# Glycine max GmSGT2 – Soyasapogenol B glucuronide galactosyltransferase

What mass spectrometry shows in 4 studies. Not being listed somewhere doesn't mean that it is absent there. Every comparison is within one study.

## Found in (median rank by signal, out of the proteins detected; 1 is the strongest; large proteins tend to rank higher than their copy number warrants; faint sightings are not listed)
- root  no. 870 of 5500 (1 study)
- radicle  no. 740 of 3100 (1 study)
- leaf  no. 850 of 1800 (2 studies, 810 to 900)

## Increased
- low phosphate vs high phosphate — first trifoliate leaves of soybean (Williams 82) seedlings grown hydroponically — 1.6× (n=3)